# MDH2, Malate dehydrogenase, mitochondrial in Homo sapiens [P40926] (entries 1 to 252 of 1517)

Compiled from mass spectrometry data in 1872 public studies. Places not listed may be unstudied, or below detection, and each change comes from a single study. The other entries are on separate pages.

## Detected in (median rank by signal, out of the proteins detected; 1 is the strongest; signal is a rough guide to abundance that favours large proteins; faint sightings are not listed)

induced hepatocytes [#7 of 5900 (1 study)]
pluripotent stem cells [#9 of 5600 (1 study)]
right ventricle myocardium [#8 of 2600 (1 study)]
cultured adipocytes [#13 of 6000 (1 study)]
QH cells [#10 of 3500 (1 study)]
motor cortex [#10 of 3000 (1 study)]
prostate cancer organoids [#16 of 7100 (1 study)]
pancreatic cancer cells [#17 of 6300 (3 studies, 9 to 130)]
Hep3B2.1-7 cells [#18 of 6600 (1 study)]
B-ALL cells [#10 of 1800 (1 study)]
patient-derived glioblastoma cells [#15 of 4100 (1 study)]
dentate gyrus [#17 of 4900 (1 study)]
SU.86.86 cells [#24 of 7900 (1 study)]
MKL-1 cells (Homo sapiens with Merkel cell polyomavirus) [#17 of 3900 (1 study)]
LP-1 cells [#25 of 8100 (1 study)]
TT cells [#25 of 8100 (1 study)]
cardiac microtissue [#16 of 3300 (1 study)]
NCI-H292 cells [#13 of 2000 (1 study)]
soleus muscle [#21 of 4700 (2 studies, 14 to 28)]
left ventricle [#22 of 5000 (5 studies, 3 to 51)]
OVSAHO cells [#22 of 5000 (1 study)]
left atrium [#23 of 5300 (1 study)]
SW1463 cells [#30 of 8600 (1 study)]
KYSE-270 cells [#30 of 8300 (1 study)]
HEK293T cells (Homo sapiens with Severe acute respiratory syndrome coronavirus 2) [#24 of 5200 (1 study)]
NCI-H660 cells [#35 of 9500 (1 study)]
LNCaP cells [#26 of 5000 (8 studies, middle half 16 to 50)]
jejunal enterocytes [#29 of 6200 (1 study)]
SK-BR-3 cells [#28 of 5600 (3 studies, 17 to 140)]
MDA-MB-415 cells [#24 of 4000 (1 study)]
SK-N-SH cells [#22 of 3300 (1 study)]
HepaRG cells [#18 of 2200 (3 studies, 13 to 49)]
interventricular septum [#29 of 5400 (1 study)]
stem cell-derived cardiomyocyte aggregates [#25 of 4000 (1 study)]
K562 cells [#31 of 5900 (24 studies, middle half 24 to 64)]
gastric cancer cell lines [#35 of 7500 (1 study)]
MKN45 cells [#20 of 2400 (1 study)]
frontal cortex [#24 of 3500 (6 studies, 8 to 44)]
alveolar type 2 epithelial cells [#21 of 2600 (1 study)]
BE(2)-C cells [#31 of 5400 (2 studies, 25 to 37)]
THP-1 cells (Homo sapiens with Semliki Forest virus) [#30 of 4900 (1 study)]
NB4 cells [#30 of 4900 (2 studies, 20 to 40)]
RH36 cells [#28 of 4300 (1 study)]
right atrial appendage [#27 of 3900 (1 study)]
KURAMOCHI cells [#31 of 5100 (1 study)]
occipital cortex [#27 of 3800 (1 study)]
KM12C cells [#36 of 6800 (1 study)]
lymphoma cell lines [#42 of 9100 (1 study)]
KM12SM cells [#36 of 6700 (1 study)]
adrenal gland [#35 of 6300 (3 studies, 10 to 60)]
parietal cortex [#27 of 3700 (1 study)]
pheochromocytoma cells [#27 of 3600 (1 study)]
HK-2 cells [#30 of 4600 (2 studies, 30 to 31)]
LS1034 cells [#40 of 7900 (1 study)]
LGG275 astrocytoma cells [#33 of 5300 (1 study)]
BT12 cells [#22 of 2400 (1 study)]
amygdala [#19 of 1700 (1 study)]
liver metastasis [#39 of 7000 (1 study)]
brain [#29 of 3800 (7 studies, 13 to 52)]
heart left ventricle [#26 of 3100 (5 studies, 15 to 38)]
H4 cells [#34 of 5100 (1 study)]
MD55A3 cells [#42 of 7700 (1 study)]
LS180 cells [#50 of 11000 (1 study)]
1411H cells [#22 of 2100 (1 study)]
lung microvascular endothelial cells [#33 of 4600 (1 study)]
KG-1 cells [#38 of 6000 (1 study)]
hepatocyte-like cells [#28 of 3300 (1 study)]
SK-N-SH cells (Homo sapiens with West Nile virus) [#28 of 3200 (1 study)]
GAMG cells [#42 of 7000 (2 studies, 20 to 63)]
AML cells [#38 of 5800 (4 studies, 19 to 49)]
LNCaP AI cells [#41 of 6700 (1 study)]
temporal lobe [#31 of 3800 (1 study)]
cholangiocytes [#44 of 7500 (1 study)]
VCaP cells [#40 of 6300 (2 studies, 36 to 45)]
hippocampus [#33 of 4100 (4 studies, 22 to 150)]
SK-N-SH cells (Homo sapiens with Japanese encephalitis virus) [#29 of 3200 (1 study)]
SW48 cells [#30 of 3400 (1 study)]
H441 cells [#45 of 7600 (3 studies, 43 to 62)]
Huh-7 Lunet cells [#27 of 2700 (1 study)]
451Lu cells [#33 of 4000 (1 study)]
endometrium [#33 of 4000 (1 study)]
ME-1 cells [#40 of 5800 (1 study)]
CD34+ hematopoietic stem/progenitor cells [#44 of 7000 (1 study)]
differentiated neurons [#30 of 3200 (1 study)]
SK-N-BE(2) cells [#44 of 6600 (2 studies, 38 to 49)]
cardiac organoids [#39 of 5200 (2 studies, 30 to 48)]
H1299 cells [#46 of 7300 (3 studies, 20 to 61)]
left ventricle myocardium [#28 of 2700 (3 studies, 4 to 57)]
MIA PaCa-2 cells [#39 of 5100 (13 studies, middle half 37 to 53)]
MKN cells [#26 of 2200 (1 study)]
prostate cancer cells [#38 of 4500 (4 studies, 14 to 180)]
colorectal cancer organoids [#38 of 4600 (4 studies, 15 to 95)]
NUGC-4 cells [#27 of 2300 (1 study)]
RS4;11 cells [#43 of 5800 (1 study)]
sensorimotor cortex [#32 of 3200 (1 study)]
COR-L24 cells [#53 of 8500 (1 study)]
right atrium [#42 of 5200 (2 studies, 20 to 64)]
primary hepatocytes [#41 of 4900 (3 studies, 34 to 52)]
A375R cells [#44 of 5600 (1 study)]
AsPC-1 cells [#37 of 4000 (3 studies, 32 to 49)]
NCI-H2030 cells [#44 of 5600 (2 studies, 35 to 53)]
OCI-AML2 cells [#43 of 5200 (2 studies, 23 to 63)]
low-grade serous ovarian carcinoma cell lines [#44 of 5500 (1 study)]
SK-N-BE(2)-C cells [#41 of 4700 (1 study)]
iPSC-derived dopaminergic neurons [#56 of 8800 (1 study)]
WM239A cells [#51 of 7200 (1 study)]
prostate tumor orthograft (Homo sapiens with Mus musculus) [#33 of 3000 (1 study)]
diffuse intrinsic pontine glioma cells [#31 of 2600 (1 study)]
iPSC-derived cardiac cells [#51 of 6800 (1 study)]
T47D cells [#40 of 4300 (8 studies, middle half 20 to 46)]
iPSC-derived endothelial cells [#51 of 6700 (1 study)]
OMM2.5 cells [#36 of 3400 (1 study)]
U1 cells (Homo sapiens with Human immunodeficiency virus 1) [#50 of 6400 (1 study)]
HD-MB03 cells [#41 of 4300 (2 studies, 38 to 44)]
granulosa cells [#40 of 4000 (4 studies, 25 to 110)]
PeTa cells [#38 of 3700 (1 study)]
OVCAR-3 cells [#54 of 7300 (3 studies, 18 to 83)]
chronic lymphocytic leukemia cells [#39 of 3800 (3 studies, 25 to 39)]
OCI cells [#34 of 2900 (1 study)]
MM6 cells [#49 of 5900 (1 study)]
PLB-985 cells [#49 of 5900 (1 study)]
proximal tubular epithelial cells [#51 of 6400 (1 study)]
BT-474 cells [#49 of 5800 (4 studies, 28 to 71)]
medulloblastoma [#56 of 7700 (2 studies, 34 to 79)]
OMM2.3 cells [#37 of 3300 (1 study)]
memory T cells [#48 of 5500 (1 study)]
cortical plate [#33 of 2600 (1 study)]
H460 cells [#45 of 4800 (2 studies, 28 to 62)]
EOL-1 cells [#50 of 5900 (1 study)]
cerebral organoids [#48 of 5400 (9 studies, middle half 37 to 94)]
ovarian tumor [#56 of 7300 (3 studies, 44 to 100)]
RD cells [#58 of 7700 (2 studies, 42 to 73)]
Kasumi-1 cells [#44 of 4500 (3 studies, 32 to 46)]
dorsolateral prefrontal cortex [#35 of 2800 (1 study)]
cultured cancer cells [#60 of 8300 (1 study)]
22Rv1 cells [#47 of 5100 (9 studies, middle half 31 to 51)]
SCC-25 cells [#38 of 3300 (1 study)]
SK-MEL-2 cells [#54 of 6600 (1 study)]
iPSC-derived neurons [#55 of 6800 (6 studies, 25 to 97)]
NIH:OVCAR-3 cells [#47 of 4900 (1 study)]
substantia nigra [#38 of 3200 (4 studies, 32 to 49)]
MV4-11 cells [#54 of 6300 (6 studies, 25 to 120)]
KMS-34 cells [#46 of 4700 (1 study)]
skin tumor [#40 of 3500 (2 studies, 27 to 53)]
IMR-32 cells [#38 of 3200 (1 study)]
gingival fibroblasts (Homo sapiens with Human alphaherpesvirus 1) [#49 of 5200 (1 study)]
HEK293 Flp-In cells [#63 of 8400 (1 study)]
OPM-2 cells [#62 of 8100 (1 study)]
jejunal enteroids [#57 of 6700 (1 study)]
PL-21 cells [#53 of 5700 (1 study)]
middle temporal gyrus [#40 of 3200 (1 study)]
mobilized peripheral blood CD34+ cells [#64 of 8300 (1 study)]
A2780 cells [#55 of 6100 (4 studies, 37 to 92)]
Huh7 xenograft tumor (Homo sapiens with Mus musculus) [#47 of 4400 (1 study)]
MCF7 cells [#46 of 4100 (38 studies, middle half 28 to 66)]
CaOV3 cells [#51 of 5000 (1 study)]
DKFZ-BT40 cells [#54 of 5600 (1 study)]
OE19 cells [#41 of 3200 (1 study)]
PSN1 cells [#68 of 8900 (1 study)]
jejunal mucosa [#58 of 6400 (1 study)]
SKM-1 cells [#56 of 6000 (1 study)]
A549 cells (Homo sapiens with Influenza A virus) [#61 of 7100 (4 studies, 44 to 96)]
iPSC-derived cardiomyocytes [#50 of 4600 (8 studies, middle half 38 to 97)]
VL-17A cells [#57 of 6100 (1 study)]
T-REx-293 cells [#62 of 7100 (2 studies, 29 to 94)]
leukemic stem/progenitor cells [#65 of 7800 (1 study)]
HCC1937 cells [#47 of 4100 (1 study)]
peripheral blood leukemia cells [#56 of 5600 (3 studies, 39 to 63)]
Flp-In T-REx 293 cells [#68 of 8300 (1 study)]
SK-MEL-28 cells [#62 of 7000 (2 studies, 11 to 110)]
naive T cells [#55 of 5400 (1 study)]
epithelial cells [#40 of 2900 (1 study)]
SH-SY5Y cells [#64 of 7100 (16 studies, middle half 42 to 84)]
SW480 cells [#61 of 6500 (9 studies, middle half 51 to 73)]
neural stem cells [#70 of 8400 (2 studies, 62 to 77)]
HEK293 cells [#56 of 5300 (54 studies, middle half 42 to 110)]
CHLA-266 cells [#40 of 2700 (1 study)]
HL-60 cells [#52 of 4600 (6 studies, 29 to 210)]
heart [#38 of 2400 (6 studies, 18 to 46)]
UT-7 cells [#59 of 5900 (1 study)]
AMO-1 cells [#48 of 3900 (2 studies, 29 to 68)]
92-1 cells [#42 of 2900 (1 study)]
SW620 cells [#55 of 5000 (6 studies, 13 to 150)]
A375 cells [#58 of 5600 (16 studies, middle half 38 to 85)]
C3A cells [#46 of 3400 (1 study)]
N/TERT-1 keratinocytes [#65 of 6900 (1 study)]
cerebral cortex [#54 of 4600 (6 studies, 17 to 120)]
Caco-2 cells [#53 of 4500 (7 studies, 32 to 170)]
cervical squamous cell carcinoma cells [#63 of 6300 (1 study)]
DKFZ-BT66 cells [#60 of 5700 (1 study)]
H1688 cells [#37 of 2200 (1 study)]
T-ALL cells [#55 of 4800 (2 studies, 54 to 56)]
medulla oblongata [#43 of 2900 (1 study)]
Panc 10.05 cells [#59 of 5500 (1 study)]
Mono-Mac-6 cells [#62 of 6000 (1 study)]
OV231 cells [#68 of 7200 (1 study)]
SET-2 cells [#62 of 5900 (1 study)]
peripheral blood AML blasts [#60 of 5500 (1 study)]
DLD-1 cells [#50 of 3800 (9 studies, middle half 46 to 82)]
HEL92.1.7 cells [#62 of 5800 (1 study)]
KCNR cells [#76 of 8700 (1 study)]
1321N1 cells [#85 of 11000 (1 study)]
cerebellum [#50 of 3700 (5 studies, 16 to 150)]
occipital artery [#53 of 4200 (1 study)]
choroid plexus organoids [#65 of 6300 (1 study)]
JeKo-1 cells [#61 of 5500 (1 study)]
induced neurons [#63 of 5900 (5 studies, 30 to 450)]
NCI-H1975 cells [#61 of 5500 (2 studies, 41 to 81)]
Ewing sarcoma cells [#71 of 7300 (1 study)]
Ramos cells [#56 of 4500 (5 studies, 27 to 210)]
NCI-H23 cells [#62 of 5400 (2 studies, 20 to 100)]
THP-1 cells [#56 of 4400 (20 studies, middle half 46 to 92)]
tumor pericytes [#63 of 5600 (1 study)]
T2 cells [#58 of 4700 (1 study)]
OCI-AML5 cells [#65 of 5900 (1 study)]
hepatic stellate cells [#68 of 6400 (1 study)]
brown adipocytes [#47 of 3100 (1 study)]
MM.1S cells [#64 of 5600 (8 studies, middle half 54 to 94)]
ChiPS4 cells [#53 of 3900 (1 study)]
OE33 cells [#58 of 4600 (2 studies, 19 to 97)]
UPMM2 cells [#47 of 3000 (1 study)]
hepatic progenitor cells [#50 of 3400 (1 study)]
UPMM3 cells [#49 of 3200 (1 study)]
ML-2 cells [#66 of 5800 (1 study)]
WaGa cells (Homo sapiens with Merkel cell polyomavirus) [#56 of 4200 (1 study)]
organotypic epidermis [#71 of 6700 (1 study)]
HAP1 cells [#73 of 7000 (12 studies, middle half 62 to 150)]
HEK293T cells [#60 of 4700 (50 studies, middle half 41 to 90)]
MEG-01 cells [#75 of 7300 (2 studies, 17 to 130)]
trophectoderm-like cells [#82 of 8600 (1 study)]
NUGC cells [#42 of 2200 (1 study)]
SIG-M5 cells [#68 of 5800 (1 study)]
SCC13 cells [#59 of 4400 (1 study)]
SUP-T1 cells [#46 of 2700 (2 studies, 44 to 49)]
colorectal tumor [#57 of 4000 (5 studies, 27 to 64)]
exocrine pancreas [#68 of 5800 (2 studies, 53 to 84)]
A549-ACE2 cells [#68 of 5700 (3 studies, 52 to 200)]
RPMI-8226 cells [#63 of 4900 (3 studies, 29 to 120)]
IGROV1 cells [#65 of 5200 (1 study)]
Ewing sarcoma xenograft tumors (Homo sapiens with Mus musculus) [#68 of 5600 (1 study)]
SD-1 cells [#69 of 5700 (1 study)]
placenta barrier model [#77 of 7000 (1 study)]
SW1990 cells [#77 of 7000 (1 study)]
BT-20 cells [#72 of 6000 (2 studies, 58 to 85)]
NCM460 cells [#34 of 1300 (1 study)]
breast cell lines [#45 of 2300 (1 study)]
microglia [#79 of 7200 (1 study)]
PANC-1 cells [#58 of 3800 (10 studies, middle half 50 to 64)]
kidney [#49 of 2700 (10 studies, middle half 30 to 59)]
myocardium [#50 of 2800 (1 study)]
NCI-H929 cells [#87 of 8500 (1 study)]
enteroids [#75 of 6300 (1 study)]